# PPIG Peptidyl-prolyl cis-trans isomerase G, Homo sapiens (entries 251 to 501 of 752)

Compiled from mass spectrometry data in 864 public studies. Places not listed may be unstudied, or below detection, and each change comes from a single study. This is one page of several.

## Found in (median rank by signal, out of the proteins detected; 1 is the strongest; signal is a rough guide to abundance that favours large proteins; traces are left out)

NCI-H1650 cells	no. 1800 of 3300 (1 study)
N/TERT-1 keratinocytes	no. 2500 of 6900 (1 study)
lung	no. 2600 of 7300 (4 studies, 2000 to 2900)
EGI-1 cells	no. 2300 of 5800 (1 study)
cultured cancer cells	no. 2800 of 8300 (1 study)
glioblastoma stem cells	no. 1500 of 2500 (1 study)
OCI-AML5 cells	no. 2400 of 5900 (1 study)
Caco-2 cells	no. 2400 of 6000 (4 studies, 1700 to 4700)
pancreatic neuroendocrine neoplasm	no. 2600 of 7000 (1 study)
glioblastoma cells	no. 2500 of 6400 (5 studies, 2200 to 4600)
SK-OV-3 cells	no. 2000 of 4400 (2 studies, 1900 to 2200)
cancer cell lines	no. 2600 of 6900 (2 studies, 2100 to 3100)
VCaP cells	no. 2500 of 6300 (2 studies, 1300 to 3600)
peripheral blood leukemia cells	no. 2300 of 5600 (3 studies, 2100 to 2700)
HFFF-TERT fibroblasts (Homo sapiens with Human betaherpesvirus 5)	no. 2600 of 7000 (2 studies, 2400 to 2800)
SW48 cells	no. 1800 of 3400 (1 study)
AML cells	no. 2400 of 5800 (4 studies, 1300 to 2700)
astrocytes (Homo sapiens with Severe acute respiratory syndrome coronavirus 2)	no. 2300 of 5600 (1 study)
LN-229 cells	no. 1700 of 2900 (1 study)
JeKo-1 cells	no. 2300 of 5500 (1 study)
HPAC cells	no. 2400 of 6100 (1 study)
A549 cells (Homo sapiens with Human adenovirus C serotype 5)	no. 2400 of 5600 (1 study)
mobilized peripheral blood CD34+ cells	no. 2900 of 8300 (1 study)
HSB-2 cells	no. 1800 of 3300 (1 study)
DU145 cells	no. 2500 of 6200 (2 studies, 1800 to 3200)
skin organoid epidermis	no. 2700 of 7100 (1 study)
WM239A cells	no. 2700 of 7200 (1 study)
mammary epithelial and breast cancer cell lines	no. 2100 of 4300 (1 study)
A549-ACE2 cells (Homo sapiens with Severe acute respiratory syndrome coronavirus 2)	no. 2400 of 5700 (3 studies, 2100 to 3300)
SUP-T1 cells	no. 1700 of 2700 (2 studies, 1600 to 1800)
PC-3 cells	no. 2800 of 7500 (5 studies, 2600 to 2800)
cholangiocytes	no. 2800 of 7500 (1 study)
SW480 and SW620 cells	no. 1900 of 3700 (1 study)
PNT1A cells	no. 2300 of 5300 (1 study)
HPB-ALL cells	no. 1800 of 3200 (1 study)
SK-MEL-239 cells	no. 2200 of 4700 (1 study)
bronchial epithelial cells	no. 2000 of 3700 (1 study)
fibroblasts	no. 2700 of 6800 (5 studies, 1500 to 3300)
skin tumor	no. 2600 of 6500 (1 study)
keratinocytes	no. 2100 of 4200 (4 studies, 1900 to 2900)
organotypic epidermis	no. 2700 of 6700 (1 study)
NT2-D1 cells	no. 2200 of 4800 (1 study)
DKFZ-BT66 cells	no. 2500 of 5700 (1 study)
skin fibroblasts	no. 2300 of 5100 (4 studies, 1700 to 2700)
brainstem organoids	no. 1800 of 3000 (1 study)
THP-1 macrophages	no. 2300 of 4900 (7 studies, 1500 to 4500)
P12-ICHIKAWA cells	no. 1900 of 3300 (1 study)
peripheral blood mononuclear cells	no. 2500 of 6100 (4 studies, 1900 to 3200)
PEER cells	no. 1900 of 3400 (1 study)
iPSC-derived cardioids	no. 2200 of 4600 (1 study)
pancreatic tumor	no. 3000 of 8200 (2 studies, 2300 to 3600)
NCI-H1975 cells	no. 2900 of 7900 (1 study)
gingival fibroblasts (Homo sapiens with Human alphaherpesvirus 1)	no. 2400 of 5200 (1 study)
ALL-SIL cells	no. 1900 of 3300 (1 study)
leukemic stem/progenitor cells	no. 2900 of 7800 (1 study)
OMM2.3 cells	no. 1900 of 3300 (1 study)
VM-Cub-1 cells	no. 1600 of 2400 (1 study)
BT40 cells	no. 2300 of 4600 (1 study)
A549-ACE2 cells	no. 2500 of 5700 (3 studies, 2000 to 3500)
GP2d cells	no. 2600 of 6200 (1 study)
liver spheroids	no. 2600 of 5900 (1 study)
Hs 578T cells	no. 2500 of 5600 (2 studies)
coronary artery endothelial cells	no. 2300 of 4800 (2 studies, 2000 to 2600)
iPSC-derived macrophages	no. 2800 of 7200 (2 studies, 1500 to 4200)
astrocytes	no. 2500 of 5600 (1 study)
GAMG cells	no. 2900 of 7400 (1 study)
SK-N-SH cells (Homo sapiens with Severe acute respiratory syndrome coronavirus 2)	no. 2300 of 4600 (1 study)
HFFF2 cells	no. 2800 of 6700 (1 study)
NCI-H660 cells	no. 3300 of 9500 (1 study)
U2OS cells	no. 2800 of 6700 (12 studies, middle half 2200 to 3400)
trophoblast stem cells	no. 2400 of 5200 (2 studies, 2000 to 2900)
MOLT-16 cells	no. 2000 of 3400 (1 study)
C-28/I2 cells	no. 2100 of 3800 (1 study)
T-REx-293 cells	no. 2900 of 7100 (2 studies, 2200 to 3500)
ventricular zone	no. 1700 of 2600 (1 study)
U251 cells	no. 2800 of 6600 (2 studies, 2500 to 3100)
MKL-1 cells (Homo sapiens with Merkel cell polyomavirus)	no. 2100 of 3900 (1 study)
A375 cells	no. 2900 of 7400 (6 studies, 600 to 4900)
cultured breast cell line	no. 2900 of 6900 (1 study)
midbrain organoids	no. 2700 of 6300 (1 study)
AC16 cells (Homo sapiens with Severe acute respiratory syndrome coronavirus 2)	no. 2300 of 4400 (1 study)
AML blasts	no. 2400 of 5000 (1 study)
A549 cells	no. 2800 of 6700 (22 studies, middle half 1800 to 3200)
MDA-MB-231 cells	no. 2600 of 5600 (22 studies, middle half 2200 to 3100)
glioblastoma primary cells	no. 1900 of 3200 (1 study)
MDA-MB-468 cells	no. 2700 of 6200 (4 studies, 1900 to 3400)
SK-N-SH cells (Homo sapiens with West Nile virus)	no. 2000 of 3200 (1 study)
THP-1 cells (Homo sapiens with Mycobacterium marinum)	no. 1900 of 3100 (1 study)
dermal fibroblasts	no. 2700 of 6200 (4 studies, 2400 to 3000)
breast tumor	no. 2400 of 4700 (4 studies, 1000 to 3600)
AC16 cells	no. 2800 of 6500 (2 studies, 2500 to 3100)
QH cells	no. 2100 of 3500 (1 study)
SK-N-SH cells	no. 2000 of 3300 (1 study)
neural stem cell spheroids	no. 1800 of 2600 (1 study)
A549 cells (Homo sapiens with Simian adenovirus Y25 with Severe acute respiratory syndrome coronavirus 2)	no. 2800 of 6400 (1 study)
OE33 cells	no. 2400 of 4600 (2 studies, 1600 to 3100)
placenta barrier model	no. 2900 of 7000 (1 study)
ovarian carcinoma	no. 2300 of 4400 (1 study)
frontal lobe	no. 1900 of 3000 (1 study)
craniopharyngioma	no. 2500 of 5300 (1 study)
A549-hACE2 cells (Homo sapiens with Severe acute respiratory syndrome coronavirus 2)	no. 2900 of 6700 (1 study)
SW1990 cells	no. 2900 of 7000 (1 study)
A549 cells (Homo sapiens with Influenza A virus)	no. 3000 of 7100 (4 studies, 980 to 3100)
bone marrow plasma cells	no. 2500 of 4900 (2 studies, 2300 to 2700)
UPMD2 cells	no. 2000 of 3200 (1 study)
T cells	no. 2300 of 4200 (4 studies, 1800 to 3600)
D283 Med cells	no. 3500 of 9600 (1 study)
WaGa cells (Homo sapiens with Merkel cell polyomavirus)	no. 2300 of 4200 (1 study)
TIG-3 cells	no. 2900 of 6700 (1 study)
exocrine pancreas	no. 2800 of 5800 (2 studies, 2200 to 3300)
cancer-associated fibroblasts	no. 3000 of 6700 (2 studies, 2700 to 3300)
SK-N-SH cells (Homo sapiens with Japanese encephalitis virus)	no. 2100 of 3200 (1 study)
SQ20B cells	no. 2100 of 3200 (1 study)
iPSC-derived myoblasts	no. 2800 of 5700 (1 study)
C3A cells	no. 2100 of 3400 (1 study)
intestinal organoid monolayers (Homo sapiens with microbial community)	no. 2900 of 6300 (1 study)
ovarian tumor	no. 3100 of 7300 (3 studies, 2500 to 3200)
LM2 cells	no. 3200 of 7400 (1 study)
Burkitt lymphoma tumor	no. 2600 of 4900 (1 study)
hematopoietic stem cells	no. 2200 of 3500 (1 study)
synovial fibroblasts	no. 2800 of 6000 (1 study)
DLD-1 cells	no. 2300 of 3800 (9 studies, middle half 1900 to 2400)
peripheral blood leukocytes	no. 2300 of 4100 (1 study)
NCI-H2030 cells	no. 2800 of 5600 (2 studies, 2600 to 2900)
AsPC-1 cells	no. 2700 of 5300 (2 studies, 2500 to 2800)
HMEC-1 cells	no. 2100 of 3300 (1 study)
HCCLM3 cells	no. 2800 of 5800 (1 study)
CD8+ CAR-T cells	no. 3000 of 6400 (1 study)
breast	no. 3000 of 6600 (2 studies, 1500 to 4500)
ACHN cells	no. 2200 of 3400 (1 study)
SK-N-BE(2) cells (Homo sapiens with Human alphaherpesvirus 3)	no. 2800 of 5600 (1 study)
COR-L24 cells	no. 3400 of 8500 (1 study)
spleen	no. 2100 of 3200 (1 study)
bone marrow mesenchymal stromal cells	no. 2900 of 5800 (1 study)
ECRF24 cells	no. 2200 of 3300 (1 study)
CD34+ bone marrow cells	no. 2400 of 4100 (1 study)
A549-hACE2 cells	no. 3100 of 6700 (1 study)
endothelial cells	no. 2500 of 4300 (1 study)
TT cells	no. 3400 of 8100 (1 study)
BJ-5ta cells	no. 3000 of 6400 (1 study)
induced regulatory T cells	no. 2200 of 3500 (1 study)
SW1463 cells	no. 3500 of 8600 (1 study)
lymphoblastoid cells	no. 2300 of 3600 (2 studies, 1600 to 3000)
esophagus	no. 2900 of 5900 (2 studies, 2600 to 3200)
iPS cells	no. 2500 of 4300 (3 studies, 1900 to 2700)
Purkinje cells	no. 2200 of 3400 (1 study)
OKF6/TERT1 cells	no. 2500 of 4100 (1 study)
stem cell-derived cerebral organoids	no. 2900 of 5600 (1 study)
RPE1 cells	no. 2700 of 5100 (2 studies, 2400 to 3000)
LNCaP cells	no. 3100 of 6400 (4 studies, 2400 to 3800)
RC-K8 cells	no. 3400 of 7800 (1 study)
Huh7 xenograft tumor (Homo sapiens with Mus musculus)	no. 2600 of 4400 (1 study)
iPSC-derived cardiomyocyte differentiation culture	no. 2600 of 4400 (1 study)
NCI-H23 cells	no. 2900 of 5400 (2 studies, 1500 to 4300)
melanoma	no. 3400 of 7300 (3 studies, 3300 to 5100)
OCI-AML3 cells	no. 2600 of 4300 (3 studies, 2000 to 2700)
JSQ-3 cells	no. 2200 of 3300 (1 study)
MCF10A cells	no. 3300 of 7200 (5 studies, 2100 to 3600)
lung endothelial cells	no. 3600 of 8500 (1 study)
kidney endothelial cells	no. 3600 of 8500 (1 study)
aortic endothelial cells	no. 3700 of 8600 (1 study)
naive pluripotent stem cells	no. 2600 of 4300 (1 study)
neuroblastoma cells	no. 2400 of 3800 (1 study)
EA.hy926 cells	no. 3500 of 7900 (2 studies, 2900 to 4200)
SK-N-BE(2)-C cells	no. 2700 of 4700 (1 study)
brain organoids (Homo sapiens with Oropouche virus)	no. 2900 of 5200 (1 study)
iPSC-derived podocytes	no. 2300 of 3400 (1 study)
cardiac organoids	no. 2900 of 5200 (2 studies, 2200 to 3600)
22Rv1 cells	no. 2900 of 5200 (5 studies, 1100 to 3500)
HepAD38 cells	no. 2600 of 4400 (1 study)
LM3 cells	no. 2900 of 5300 (1 study)
BxPC-3 cells	no. 2300 of 3400 (1 study)
brain endothelial cells	no. 3700 of 8500 (1 study)
451Lu cells	no. 2500 of 4000 (1 study)
lentoid bodies	no. 3800 of 8700 (1 study)
SNU-423 cells	no. 3300 of 6600 (1 study)
Panc 10.05 cells	no. 3000 of 5500 (1 study)
liver	no. 3200 of 6000 (4 studies, 2300 to 3800)
SNU-387 cells	no. 3300 of 6300 (2 studies, 3000 to 3500)
A431/CCKBR cells	no. 2400 of 3500 (1 study)
143B cells	no. 2800 of 4500 (1 study)
articular chondrocytes	no. 3500 of 7200 (1 study)
A549 cells (Homo sapiens with Influenza B virus)	no. 3000 of 5300 (1 study)
blood neutrophils	no. 2700 of 4400 (4 studies, 2600 to 2800)
iPSC-derived midbrain dopaminergic neurons	no. 3400 of 6800 (2 studies, 2400 to 4400)
KGN cells	no. 2800 of 4600 (2 studies)
HUVEC	no. 3600 of 7500 (4 studies, 2100 to 4400)
HFFF-TERT fibroblasts	no. 3500 of 6900 (2 studies, 3200 to 3700)
NBL-S cells	no. 2600 of 3900 (1 study)
BLM cells	no. 3700 of 7700 (1 study)
LPS141 cells	no. 3400 of 6600 (1 study)
urothelial cells	no. 3600 of 7500 (1 study)
transplanted colon organoids	no. 2900 of 4700 (1 study)
Ewing sarcoma xenograft tumors (Homo sapiens with Mus musculus)	no. 3100 of 5600 (1 study)
dentate gyrus	no. 2900 of 4900 (1 study)
lung microvascular endothelial cells	no. 2900 of 4600 (1 study)
Ewing sarcoma cells	no. 3600 of 7300 (1 study)
monocyte-derived mature dendritic cells (Homo sapiens with Human alphaherpesvirus 1)	no. 2600 of 3900 (1 study)
SK-N-BE(2) cells	no. 3400 of 6600 (2 studies, 2800 to 4100)
MEL202 R625G-DEG cells	no. 3800 of 7900 (1 study)
urothelial cells (Homo sapiens with BK polyomavirus)	no. 3700 of 7500 (1 study)
meibomian gland carcinoma cells	no. 2600 of 3800 (1 study)
MUTZ-3 cells	no. 2800 of 4200 (1 study)
lung adenocarcinoma cells	no. 3600 of 7100 (2 studies, 3300 to 3900)
SK-BR-3 cells	no. 3200 of 5700 (2 studies, 2800 to 3700)
HFFF-TERT fibroblasts (Homo sapiens with Vaccinia virus)	no. 3600 of 6900 (2 studies, 3300 to 3900)
aortic smooth muscle cells	no. 3100 of 5300 (1 study)
tonsil	no. 3100 of 5000 (1 study)
BE(2)-C cells	no. 3800 of 7400 (1 study)
granulosa cells	no. 3100 of 5200 (2 studies, 3100 to 3200)
SUM159PT cells	no. 3400 of 6000 (4 studies, 1900 to 3700)
T24 cells	no. 3900 of 7700 (2 studies, 3800 to 3900)
cardiac endothelial cells	no. 4000 of 8400 (1 study)
neutrophils	no. 3100 of 5000 (1 study)
blood outgrowth endothelial cells	no. 4000 of 8300 (1 study)
renal proximal tubular epithelial cells (Homo sapiens with BK polyomavirus)	no. 3900 of 7500 (1 study)
heart	no. 3000 of 4400 (1 study)
skin	no. 3300 of 5200 (3 studies, 2800 to 3600)
renal proximal tubular epithelial cells	no. 3900 of 7500 (1 study)
cortical organoids	no. 3200 of 4900 (3 studies, 1900 to 3800)
nasal epithelium ALI culture (Homo sapiens with Severe acute respiratory syndrome coronavirus 2)	no. 3000 of 4300 (1 study)
vertebra	no. 3400 of 5700 (1 study)
liver endothelial cells	no. 4200 of 8400 (1 study)
nasal epithelium ALI culture	no. 3000 of 4300 (1 study)
pancreas	no. 3600 of 6300 (2 studies, 3500 to 3700)
skeletal muscle	no. 3300 of 5100 (1 study)
A549-ACE2 cells (Homo sapiens with Severe acute respiratory syndrome-related coronavirus)	no. 3500 of 5700 (1 study)
microglia	no. 3900 of 7200 (1 study)
head and neck squamous cell carcinoma tumor	no. 4500 of 9200 (1 study)
primary hepatocytes	no. 3500 of 5400 (2 studies, 3200 to 3700)
MDA-MB-231-LM2 cells	no. 3500 of 5600 (1 study)
UM-UC-3 cells	no. 3400 of 5200 (1 study)
differentiated neural progenitor cells	no. 3600 of 5900 (1 study)
liver metastasis	no. 4000 of 7000 (1 study)
kidney tubules	no. 3400 of 5000 (1 study)
OECM-1 cells	no. 3900 of 6700 (1 study)
enteroids	no. 3800 of 6300 (1 study)
brain microvascular endothelial cells	no. 3500 of 5300 (3 studies, 3200 to 3900)
thoracic aorta	no. 4000 of 6800 (1 study)
SKOV3-IP1 cells	no. 3800 of 6300 (1 study)
cultured adipocytes	no. 3800 of 6000 (1 study)
HFFF-TERT fibroblasts (Homo sapiens with human cytomegalovirus)	no. 3700 of 5800 (1 study)
adrenal gland	no. 4100 of 6900 (2 studies, 3000 to 5100)
synovial membrane	no. 4100 of 7000 (1 study)
IMR-90 cells	no. 4200 of 7500 (1 study)
pelvis	no. 3700 of 5400 (1 study)
hepatocytes	no. 3600 of 5100 (1 study)
THP-1 macrophages (Homo sapiens with Vaccinia virus)	no. 4200 of 7200 (1 study)
CD4+ CAR-T cells	no. 3600 of 5100 (1 study)
kidney tubulointerstitium	no. 4200 of 6800 (1 study)
luminal progenitor cells	no. 3900 of 5800 (1 study)